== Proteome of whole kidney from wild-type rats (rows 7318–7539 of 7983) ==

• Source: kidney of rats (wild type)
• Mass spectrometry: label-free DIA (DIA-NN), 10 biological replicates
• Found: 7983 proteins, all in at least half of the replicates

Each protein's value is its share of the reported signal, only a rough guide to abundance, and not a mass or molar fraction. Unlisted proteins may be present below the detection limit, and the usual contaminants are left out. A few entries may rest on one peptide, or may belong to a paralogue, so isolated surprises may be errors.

symbol	protein_name	amount (ppm)	seen_in
Ing4	Inhibitor of growth protein	2	10/10
Hsd17b7	3-keto-steroid reductase/17-beta-hydroxysteroid dehydrogenase 7	2	10/10
Cd40		1.9	10/10
Ric1	Protein RIC1 homolog	1.9	10/10
Suco	SUN domain-containing ossification factor	1.9	10/10
Ercc3	General transcription and DNA repair factor IIH helicase/translocase subunit XPB	1.9	10/10
Armcx3	Armadillo repeat-containing X-linked protein 3	1.9	10/10
D3ZC54		1.9	8/10
Med20	Mediator of RNA polymerase II transcription subunit 20	1.9	10/10
Uxs1	UDP-glucuronic acid decarboxylase 1	1.9	10/10
Rnf34	E3 ubiquitin-protein ligase RNF34	1.9	10/10
Snap47	Synaptosomal-associated protein 47	1.9	10/10
Slco3a1	Solute carrier organic anion transporter family member 3A1	1.9	10/10
Nfasc	Neurofascin	1.9	7/10
Smim11a		1.9	10/10
Rnpc3	RNA-binding region-containing protein 3	1.9	10/10
Otud3	OTU domain-containing protein 3	1.9	10/10
Pitpnm2	Phosphatidylinositol transfer protein, membrane-associated 2	1.9	10/10
Hira	Protein HIRA	1.9	10/10
Camk2n1	Calcium/calmodulin-dependent protein kinase II inhibitor 1	1.9	7/10
Nfix	Nuclear factor 1	1.9	10/10
Kif13a	Kinesin family member 13A	1.9	10/10
Dcdc2	Doublecortin domain-containing protein 2	1.9	10/10
Slc35f2	Solute carrier family 35, member F2	1.9	10/10
Nedd1	NEDD1 gamma-tubulin ring complex targeting factor	1.9	10/10
Rab11fip2	Rab11 family-interacting protein 2	1.9	10/10
Togaram1	TOG array regulator of axonemal microtubules protein 1	1.9	10/10
Gzmm	Granzyme M	1.9	10/10
Gemin2	Gem-associated protein 2	1.9	10/10
Nom1	Nucleolar protein with MIF4G domain 1	1.9	9/10
Mterf3	Transcription termination factor 3, mitochondrial	1.9	8/10
Serpinb6b		1.9	10/10
Eya3	Eyes absent homolog	1.9	10/10
Gprc5a	G protein-coupled receptor, family C, group 5, member A	1.9	10/10
Ecd	Ecdysoneless cell cycle regulator	1.9	10/10
Exosc3	Ribosomal RNA-processing protein 40	1.9	10/10
Tsen54	tRNA splicing endonuclease subunit 54	1.9	10/10
Acvr1	Activin receptor type-1	1.9	8/10
Katnb1	Katanin p80 WD40 repeat-containing subunit B1	1.9	10/10
Cln5	Bis(monoacylglycero)phosphate synthase CLN5	1.9	10/10
Kit	Mast/stem cell growth factor receptor	1.9	10/10
Slc35f6	Solute carrier family 35 member F6	1.8	10/10
Galnt12	Polypeptide N-acetylgalactosaminyltransferase	1.8	8/10
Arg1	Arginase-1	1.8	5/10
Zkscan1	Zinc finger protein with KRAB and SCAN domains 1	1.8	10/10
Crybg3	Crystallin beta-gamma domain containing 3	1.8	10/10
Traf6	TNF receptor-associated factor 6	1.8	10/10
Cyp7b1	25-hydroxycholesterol 7-alpha-hydroxylase	1.8	9/10
Crybg1	Crystallin beta-gamma domain containing 1	1.8	10/10
Ubash3b		1.8	10/10
Morc3	MORC family CW-type zinc finger 3	1.8	8/10
Wdr83	WD repeat domain-containing protein 83	1.8	8/10
Nol3	Nucleolar protein 3	1.8	10/10
Pcp4l1	Pcp4l1 protein	1.8	10/10
Bms1		1.8	10/10
Cracd	Capping protein inhibiting regulator of actin dynamics	1.8	10/10
Gtpbp8	GTP-binding protein 8	1.8	6/10
Arrb2	Beta-arrestin-2	1.8	10/10
Zfp800	Zinc finger protein 800	1.8	10/10
Cluap1	Clusterin-associated protein 1	1.8	10/10
LOC100909715		1.8	10/10
Smim7	Small integral membrane protein 7	1.8	10/10
Ncam2	Neural cell adhesion molecule 2	1.8	10/10
Setdb1	SET domain bifurcated histone lysine methyltransferase 1	1.8	9/10
Trpm1	Transient receptor potential cation channel subfamily M member 1	1.8	6/10
Pcsk1n	ProSAAS	1.8	10/10
Sirt4	Sirt4 protein	1.8	10/10
Castor2	Cytosolic arginine sensor for mTORC1 subunit 2	1.8	10/10
Cnksr1	Connector enhancer of kinase suppressor of Ras 1	1.8	10/10
Setd2	Histone-lysine N-methyltransferase SETD2	1.8	10/10
Ddx27	Probable ATP-dependent RNA helicase DDX27	1.8	10/10
Tifa	TRAF-interacting protein with FHA domain-containing protein A	1.8	10/10
Brd1	Bromodomain containing 1	1.8	10/10
RT1-M3-1	RT1 class Ib, locus M3, gene 1	1.8	8/10
Mlx	Max-like protein X	1.8	10/10
Prmt9	Protein arginine N-methyltransferase 9	1.8	10/10
Clcn4	H(+)/Cl(-) exchange transporter 4	1.8	10/10
Adra1a	Alpha-1A adrenergic receptor	1.8	10/10
Cdkl5	Cyclin-dependent kinase-like 5	1.8	10/10
Frzb		1.8	8/10
Haus6	HAUS augmin like complex subunit 6	1.8	10/10
Rrad	GTP-binding protein	1.8	9/10
Cdcp1	CUB domain containing protein 1	1.8	10/10
Slc25a28	Solute carrier family 25 member 28	1.8	10/10
Emx2	Empty spiracles homeobox 2	1.8	10/10
Clk3	Dual specificity protein kinase CLK3	1.7	10/10
Hnf4g	Hepatocyte nuclear factor 4, gamma	1.7	10/10
Tbp	TATA box binding protein	1.7	10/10
Pan2	PAN2-PAN3 deadenylation complex catalytic subunit Pan2	1.7	10/10
Znf672	Zinc finger protein 672	1.7	9/10
Slc25a26	Mitochondrial S-adenosylmethionine carrier protein	1.7	10/10
Stard13	StAR-related lipid transfer protein 13	1.7	10/10
Map3k7	Mitogen-activated protein kinase kinase kinase 7	1.7	10/10
Cma1	Chymase	1.7	10/10
Smyd2	N-lysine methyltransferase SMYD2	1.7	10/10
Dusp22	Dual specificity phosphatase 22	1.7	10/10
Abca9	ATP binding cassette subfamily A member 9	1.7	9/10
Med17	Mediator of RNA polymerase II transcription subunit 17	1.7	10/10
Klhl14	Kelch-like protein 14	1.7	8/10
Alg12	Mannosyltransferase	1.7	7/10
Eola2	Endothelium and lymphocyte associated ASCH domain 2	1.7	10/10
Ift27	Intraflagellar transport 27	1.7	9/10
Ankrd16	Ankyrin repeat domain-containing protein 16	1.7	10/10
C8h15orf61	Similar to human chromosome 15 open reading frame 61	1.7	9/10
Entpd4	Ectonucleoside triphosphate diphosphohydrolase 4	1.7	10/10
Smurf1	E3 ubiquitin-protein ligase	1.7	9/10
Znf24	Zinc finger protein 24	1.7	10/10
Rrn3	Rrn3 protein	1.7	10/10
C9orf72	Guanine nucleotide exchange factor C9orf72 homolog	1.7	10/10
Bach1	BTB domain and CNC homolog 1	1.7	10/10
Ttc32	Tetratricopeptide repeat domain 32	1.7	10/10
Nfatc1	Nuclear factor of activated T-cells 1	1.7	8/10
Ift57	Intraflagellar transport protein 57 homolog	1.7	9/10
Zfp771	Zinc finger protein 771	1.7	10/10
Alkbh1	Nucleic acid dioxygenase ALKBH1	1.7	8/10
St7	Suppressor of tumorigenicity 7 protein	1.7	8/10
Serac1	Protein SERAC1	1.7	10/10
Leng8	Leukocyte receptor cluster member 8	1.7	10/10
Itgb3	Integrin beta-3	1.7	9/10
Cntn5	Contactin-5	1.7	5/10
Myo5c	Myosin VC	1.7	10/10
Ctdspl	protein-serine/threonine phosphatase	1.6	9/10
Epm2a	Laforin	1.6	10/10
Yeats2	YEATS domain containing 2	1.6	10/10
Pde5a	cGMP-specific 3',5'-cyclic phosphodiesterase	1.6	10/10
Pdss1	All trans-polyprenyl-diphosphate synthase PDSS1	1.6	9/10
Iqce	IQ domain-containing protein E	1.6	10/10
Med16	Mediator of RNA polymerase II transcription subunit 16	1.6	9/10
Zfp870	Zinc finger protein 870	1.6	6/10
Septin10	Septin-10	1.6	10/10
Zfp131	Zinc finger protein 131	1.6	9/10
Ptger3	Prostaglandin E2 receptor EP3 subtype	1.6	10/10
Utp20	UTP20 small subunit processome component	1.6	10/10
Tagln3	Transgelin-3	1.6	9/10
C17h5orf24	Similar to human chromosome 5 open reading frame 24	1.6	9/10
Taf5l		1.6	10/10
Antxr2	Anthrax toxin receptor	1.6	10/10
Mga	MAX gene-associated protein	1.6	10/10
Septin5	Septin-5	1.6	10/10
Mast2		1.6	10/10
Tsc22d1	TSC22 domain family protein 1	1.6	9/10
Nbeal2	Neurobeachin-like 2	1.6	10/10
Parp2	Poly [ADP-ribose] polymerase	1.6	10/10
Hoxd10	Homeobox protein Hox-D10	1.6	10/10
Phc3	Polyhomeotic homolog 3	1.6	10/10
Tmem181	RGD1566403 protein	1.6	9/10
Akap8l	A-kinase anchoring protein 8 like	1.6	9/10
Fabp6	Gastrotropin	1.6	6/10
Rasgrf1	Ras-specific guanine nucleotide-releasing factor 1	1.6	10/10
Ccdc88c	Coiled-coil domain containing 88C	1.6	10/10
Frs2	Fibroblast growth factor receptor substrate 2	1.6	10/10
Trit1	tRNA dimethylallyltransferase	1.6	9/10
Gimap1	GTPase, IMAP family member 1	1.6	10/10
Apoa5	Apolipoprotein A-V	1.6	9/10
Fst	Follistatin	1.6	10/10
Eef2k	Eukaryotic elongation factor 2 kinase	1.6	10/10
Rpap2	RNA polymerase II subunit B1 CTD phosphatase Rpap2	1.6	10/10
Cadps2	Calcium dependent secretion activator 2	1.6	10/10
Rxylt1		1.6	10/10
Ep400	E1A-binding protein p400	1.6	10/10
Zc3h12c	Zinc finger CCCH type containing 12C	1.6	10/10
Hyal1	Hyaluronidase-1	1.6	10/10
Pan3	PAN2-PAN3 deadenylation complex subunit PAN3	1.6	9/10
Tmem132a	Transmembrane protein 132A	1.6	10/10
Cyp1a1	Cytochrome P450 1A1	1.5	8/10
Ftsj1	Putative tRNA (cytidine(32)/guanosine(34)-2'-O)-methyltransferase	1.5	6/10
Acp3	Prostatic acid phosphatase	1.5	10/10
Q6P6G2	Bombesin receptor-activated protein C6orf89 homolog	1.5	8/10
Chga	Chromogranin-A	1.5	10/10
Rbl2	Retinoblastoma-like protein 2	1.5	10/10
Mpp2	MAGUK p55 subfamily member 2	1.5	8/10
Esr1	Estrogen receptor	1.5	10/10
Zfp91	E3 ubiquitin-protein ligase ZFP91	1.5	10/10
Cul7	Cullin-7	1.5	10/10
Sgf29	SAGA-associated factor 29	1.5	10/10
Zfp281		1.5	10/10
Slc66a2	Solute carrier family 66 member 2	1.5	10/10
Sec61a2	SEC61 translocon subunit alpha 2	1.5	9/10
Lrrc58	Leucine rich repeat containing 58	1.5	10/10
Airim	AFG2 interacting ribosome maturation factor	1.5	8/10
Slc7a12l1	Solute carrier family 7 (cationic amino acid transporter, y+ system), member 12 like 1	1.5	9/10
Srgap1	SLIT-ROBO Rho GTPase-activating protein 1	1.5	10/10
Tsr1	Pre-rRNA-processing protein TSR1 homolog	1.5	10/10
Cachd1	VWFA and cache domain-containing protein 1	1.5	8/10
Wfdc1	WAP four-disulfide core domain protein 1	1.5	10/10
Skap2	Src kinase-associated phosphoprotein 2	1.5	10/10
Tmem26	Transmembrane protein 26	1.5	10/10
Zcchc17		1.5	7/10
Rif1	Replication timing regulatory factor 1	1.5	10/10
Inhbe	Inhibin beta E chain	1.5	7/10
Dock2	Dedicator of cytokinesis 2	1.5	8/10
Elp6	Elongator complex protein 6	1.5	5/10
Gpsm3	G-protein-signaling modulator 3	1.5	6/10
Lrrc8c	Volume-regulated anion channel subunit LRRC8C	1.5	10/10
Pias2	E3 SUMO-protein ligase PIAS2	1.5	9/10
Cyth1	Cytohesin-1	1.5	9/10
Rxrb	Retinoic acid receptor RXR-beta	1.5	10/10
Fam76a	Family with sequence similarity 76, member A	1.5	10/10
Tubgcp4	Gamma-tubulin complex component	1.5	9/10
Yod1	Ubiquitin thioesterase OTU1	1.5	10/10
Abcc9	ATP-binding cassette sub-family C member 9	1.5	9/10
Sumo4		1.5	8/10
Cdk19	cyclin-dependent kinase	1.4	8/10
Myh3	Myosin-3	1.4	6/10
Wdr3	WD repeat domain 3	1.4	10/10
N6amt1	Methyltransferase HEMK2	1.4	10/10
Rb1	Retinoblastoma-associated protein	1.4	9/10
Afap1l1	Actin filament-associated protein 1-like 1	1.4	8/10
Ccdc167	Coiled-coil domain-containing protein 167	1.4	10/10
Utp23		1.4	10/10
Tubgcp6	Gamma-tubulin complex component 6	1.4	10/10
Dph7	Diphthine methyltransferase	1.4	10/10
Nol10	Nucleolar protein 10	1.4	10/10
Cmss1	Protein CMSS1	1.4	10/10
Pank2	Pantothenate kinase 2	1.4	10/10
Serpina11	Serpin A11	1.4	8/10
Polr3b	DNA-directed RNA polymerase subunit beta	1.4	10/10
Akt3	RAC-gamma serine/threonine-protein kinase	1.4	10/10
Adissp	Adipose-secreted signaling protein	1.4	10/10
Trim35	E3 ubiquitin-protein ligase TRIM35	1.4	10/10
Mup4		1.4	6/10
Gon7		1.4	7/10